## Gnmt, Glycine N-methyltransferase in Mus musculus

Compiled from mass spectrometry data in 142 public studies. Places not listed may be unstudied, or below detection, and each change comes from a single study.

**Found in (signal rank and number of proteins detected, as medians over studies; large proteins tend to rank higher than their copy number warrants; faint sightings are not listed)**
* liver [#74 of 4300 (99 studies, middle half 40 to 160)]
* hepatocytes [#180 of 3900 (5 studies, 36 to 460)]
* primary hepatocytes [#230 of 4900 (2 studies, 63 to 400)]
* pancreas [#380 of 4800 (4 studies, 180 to 800)]
* blood plasma (Mus musculus with Candida albicans) [#270 of 450 (1 study)]
* blood serum [#460 of 840 (3 studies, 150 to 700)]
* blood plasma [#520 of 950 (2 studies, 510 to 530)]
* liver sinusoidal endothelial cells [#1400 of 6500 (1 study)]
* lacrimal gland [#700 of 1500 (1 study)]
* astrocytes [#1600 of 6100 (1 study)]
* quadriceps muscle [#1500 of 3100 (1 study)]
* skeletal muscle fibers [#1100 of 1800 (1 study)]
* subcutaneous adipose tissue [#2200 of 6200 (2 studies, 1700 to 2700)]
* submandibular gland [#1700 of 3900 (1 study)]
* epididymal white adipose tissue [#2200 of 5900 (2 studies, 1600 to 2900)]
* visceral adipose tissue [#2900 of 6300 (2 studies, 2700 to 3200)]
* pancreatic islets [#3100 of 7000 (2 studies, 2200 to 4000)]
* sublingual gland [#2400 of 3900 (1 study)]
* skeletal muscle [#2800 of 4600 (1 study)]
* stomach [#3700 of 7700 (1 study)]
* kidney [#4500 of 7400 (3 studies)]
* intestine [#5000 of 8000 (1 study)]
* neuroblastoma tumor [#5200 of 8200 (2 studies, 3800 to 6700)]

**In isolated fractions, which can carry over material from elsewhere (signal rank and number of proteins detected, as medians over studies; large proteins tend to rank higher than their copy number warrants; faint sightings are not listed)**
* liver, cytoplasm [#36 of 6600 (1 study)]
* liver, extracellular vesicles [#40 of 1400 (1 study)]
* hepatocytes, culture medium [#50 of 1400 (1 study)]
* liver, membranes [#81 of 3500 (1 study)]
* liver, nuclear extract [#110 of 6500 (1 study)]
* primary hepatocytes, culture medium [#130 of 2900 (1 study)]
* liver, post-nuclear supernatant [#160 of 3800 (1 study)]
* liver, ribosomes [#57 of 280 (1 study)]
* liver, mitochondria [#230 of 2300 (4 studies, 110 to 700)]
* liver, nucleus [#390 of 2800 (1 study)]
* primary hepatocytes, insoluble fraction [#380 of 2200 (1 study)]

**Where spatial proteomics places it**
* cytoplasm [liver]

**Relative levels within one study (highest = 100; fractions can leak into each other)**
* liver 100, skeletal muscle 24, lung 21, heart 20, down to cerebellum 13
* liver 100, kidney 9, brain 7
* liver 100, brain 7, kidney 4
* liver 100, heart 1, kidney 1, lung 1

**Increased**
* Candida albicans infection vs naive, in wild-type mice [blood plasma of C57BL/6J wild-type mice]: 4.5-fold (n=6)
* yeast infection (72 h) vs naive, in wild-type mice [blood plasma of 8-week-old C57BL/6J wild-type mice]: 4.5-fold (n=6)
* 5 days after Trypanosoma brucei brucei infection vs before infection, in haptoglobin-knockout mice [blood plasma of haptoglobin-knockout mice]: 26-fold (n=4)
* 4 weeks vs 1 week of age [kidney of C57BL/6J mice]: 8.1-fold (n=10)
* NPLC0393 vs no NPLC0393, both with CCl4 [liver of male C57BL/6 mice]: 1.8-fold (n=3)
* UCP1/SUCNR1 double knockout vs UCP1 knockout, both on Western diet [liver of mice on Western diet]: 1.8-fold
* 4 weeks vs 1 week of age [liver of C57BL/6J mice]: 6.9-fold (n=10)
* p62 S351A knock-in vs p62 wild type, both with hepatocyte Atg7 knockout [cytoplasmic fraction of livers from 3-month-old C57BL/6 mice]: 1.7-fold
* p62 T352A knock-in vs p62 wild type, both with hepatocyte Atg7 knockout [cytoplasmic fraction of livers from 3-month-old C57BL/6 mice]: 2-fold
* long-acting glucagon analogue vs vehicle, chow diet [liver of mice]: 2-fold (n=4)

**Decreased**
* liver-specific Uox knockout vs control [kidney of mice with hepatocyte-specific Uox deletion and control mice]: 1.6-fold (n=6)
* DEN-induced tumor vs saline-treated liver [mitochondria isolated from liver of adult C3H/HeJ mice]: 11-fold (n=8)
* DEN-induced tumor vs nontumor tissue of DEN-treated mice [mitochondria isolated from liver of adult C3H/HeJ mice]: 7.5-fold (n=9)
* hepatocyte-specific HyD-LIR-Venus expression (Alb-Cre) vs HyD-LIR flox/flox control without Cre [livers of 5-week-old HyD-LIR flox/flox mice]: 2.8-fold
* Apc/Smad4 intestinal cancer cachexia vs wild-type littermates, females [liver of C57BL/6N-background mice]: 1.3-fold (n=2)
* Apc/Smad4 intestinal cancer cachexia vs wild-type littermates, males [liver of C57BL/6N-background mice]: 1.3-fold (n=2)
* CDAHFD vs regular chow [liver of mice]: 2.2-fold (n=6)
* MC38 liver metastases vs intact liver [decellularized and ECM-enriched liver of C57BL/6 mice]: 2-fold (n=4)
* CCl4 vs olive oil control [liver of male C57BL/6 mice]: 1.5-fold (n=3)
* MYC-driven hepatocellular carcinoma (MYC on) vs normal liver (MYC off) [liver of LAP-tTA/tetO-MYC mice]: 13-fold (n=9)
* HPRT1 DsiRNA lipid nanoparticles vs no lipid nanoparticles, wild type [liver of mice]: 1.8-fold (n=3)
* hepatocyte Tsc1 knockout vs wild type [livers of adult female mice after 24 h fasting]: 1.5-fold (n=4)
* hepatocyte Tsc1 knockout with RagA GTP vs wild type [livers of adult female mice after 24 h fasting]: 1.6-fold (n=4)
* advanced NASH (fibrotic) vs normal [liver of mice]: 3-fold (n=8)
* high-fat diet with ethanol in drinking water vs untreated [peptidisc membrane protein library from liver of mice]: 6.9-fold (n=3)
* high-fat diet vs regular chow diet, 6 months [liver of Ldlr-deficient mice]: 1.5-fold (n=6)
* liver-specific Lonp1 knockout vs wild type [liver of mice]: 2.6-fold (n=3)
* hepatocyte-specific Atg7 knockout vs control [cytoplasmic fraction of livers from 3-month-old C57BL/6 mice]: 2.8-fold
* hepatocyte Atg7 knockout with p62 S351A vs control [cytoplasmic fraction of livers from 3-month-old C57BL/6 mice]: 1.9-fold
* fast food-mimicking diet vs low-fat diet, both at 22 °C for 24 weeks [liver of adult male mice]: 1.6-fold (n=6)
* high-fat diet vs normal chow diet [liver of mice]: 1.7-fold (n=8)
* imiquimod with vehicle gel vs vehicle gel only [back skin of adult mice]: quantified only in vehicle control (n=6)

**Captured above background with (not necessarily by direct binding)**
* anti-CerS2 immunoprecipitation from wild-type vs CerS2-null liver [anti-CerS2 immunoprecipitates from liver of mice]: 3.2-fold (n=9)

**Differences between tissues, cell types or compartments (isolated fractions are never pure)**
* kidney vs liver, ZT4 [Mus musculus nuclear extract]: 160-fold lower (n=3)
* kidney vs liver, ZT7 [Mus musculus nuclear extract]: 140-fold lower (n=3)
* kidney vs liver, ZT10 [Mus musculus nuclear extract]: 840-fold lower (n=3)
* lobule layer 8 vs lobule layer 1 [hepatocytes sorted by CD73 and E-cadherin from mouse liver]: 2-fold higher (n=5)
* liver vs kidney [Mus musculus]: 6.4-fold higher (n=4)
* liver vs brain [Mus musculus]: 15-fold higher (n=2)
* liver vs brain [Mus musculus]: 14-fold higher (n=2)
* lung vs liver [Mus musculus membranes]: quantified only in Liver untreated (n=3)
* lung vs liver, ZT7 [Mus musculus nuclear extract]: 230-fold lower (n=3)
* lung vs liver, ZT10 [Mus musculus nuclear extract]: quantified only in Liver ZT10 (n=3)

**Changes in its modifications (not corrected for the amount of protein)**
* S10 phosphorylation (Q9QXF8): long-acting glucagon analogue vs vehicle, chow diet [liver of mice]: 3.2-fold higher (n=4)
* S197 phosphorylation (Q9QXF8): long-acting glucagon analogue vs vehicle, chow diet [liver of mice]: 2.8-fold higher (n=4)
* Y243 phosphorylation (Q9QXF8): partial hepatectomy vs control [liver of mice]: 1.5-fold lower (n=7)
* Y34 phosphorylation (Q9QXF8): long-acting glucagon analogue vs vehicle, chow diet [liver of mice]: 2-fold higher (n=4)